# At2g27680 At2g27680/F15K20.22 in Arabidopsis thaliana [AT2G27680]

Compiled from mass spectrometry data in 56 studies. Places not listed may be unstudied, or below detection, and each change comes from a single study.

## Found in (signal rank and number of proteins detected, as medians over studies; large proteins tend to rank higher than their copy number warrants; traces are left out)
rosette [#570 of 2500 (5 studies, 350 to 740)]
leaf [#540 of 2100 (15 studies, middle half 440 to 630)]
leaf epidermis (Arabidopsis thaliana with Fusarium graminearum) [#720 of 3600 (1 study)]
seedling (Arabidopsis thaliana with Actinacidiphila cocklensis) [#640 of 2400 (1 study)]
seed [#1200 of 7800 (1 study)]
whole plant [#940 of 4600 (5 studies, 460 to 1800)]
leaf epidermis [#840 of 3700 (1 study)]
seedling (Arabidopsis thaliana with Actinacidiphila bryophytorum) [#710 of 2400 (1 study)]
seedling [#960 of 4000 (17 studies, middle half 590 to 1400)]
shoot [#1100 of 4800 (4 studies, 720 to 1800)]
dry seed [#1700 of 2800 (1 study)]
cell suspension culture [#2300 of 4800 (1 study)]
cultured cells [#2400 of 5100 (2 studies, 1300 to 3600)]
root [#3500 of 7100 (2 studies, 3000 to 4000)]

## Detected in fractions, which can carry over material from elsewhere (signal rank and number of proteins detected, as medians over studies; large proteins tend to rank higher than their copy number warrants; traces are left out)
leaf, ammonium sulfate fraction [#310 of 1300 (1 study)]
leaf, thylakoid membranes [#480 of 2000 (1 study)]
shoot, thylakoids [#640 of 2600 (1 study)]
cell suspension culture, soluble fraction [#1700 of 6000 (1 study)]
seed, monosomes [#1800 of 6300 (1 study)]

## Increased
Cvi-0 vs Col-0, imbibed seeds, polysomal fraction, in seeds of Arabidopsis thaliana accession Cvi-0 vs seeds of Arabidopsis thaliana accession Col-0: 2.8× (n=3)
24 h white light vs 0 h (etiolated), in whole seedlings of Arabidopsis thaliana Col-0 grown 3 days in the dark: 3× (n=3)
48 h white light vs 0 h (etiolated), in whole seedlings of Arabidopsis thaliana Col-0 grown 3 days in the dark: 4.6× (n=3)
72 h white light vs 0 h (etiolated), in whole seedlings of Arabidopsis thaliana Col-0 grown 3 days in the dark: 5.5× (n=3)
96 h white light vs 0 h (etiolated), in whole seedlings of Arabidopsis thaliana Col-0 grown 3 days in the dark: 5.5× (n=3)
light-grown vs dark-grown, in Arabidopsis thaliana cell suspension cultures: 1.5× (n=4)

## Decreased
phosphate vs phosphate-starved, in Arabidopsis thaliana suspension cell cultures: 1.5× (n=4)
combined high light and chilling stress (72 h) vs control conditions, in Col-0, in rosette leaves of Arabidopsis thaliana Col-0 plants: 1.5× (n=3)
150 mM NaCl for 2 days vs untreated, in Col-0, in seedlings of Arabidopsis thaliana Col-0: 1.5× (n=3)
rof1 rof2 double mutant vs wild type, both at 22 °C, in rof1 rof2 double mutant Arabidopsis thaliana seedlings vs wild-type Arabidopsis thaliana seedlings: 1.8× (n=3)
lincomycin vs untreated, in Col-0, in 6-day-old Arabidopsis thaliana Col-0 seedlings: 3.2× (n=3)
carbon starvation vs control with carbon, in atg5 knockout, in Arabidopsis thaliana plants: 1.7× (n=4)
carbon starvation vs control with carbon, in atg7 knockout, in Arabidopsis thaliana plants: 1.6× (n=4)

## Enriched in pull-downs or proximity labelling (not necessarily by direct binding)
GFP-FREE1 pull-down vs GFP alone, in anti-GFP pull-downs from Arabidopsis thaliana seedlings: quantified only in GFP-FREE1 (n=3)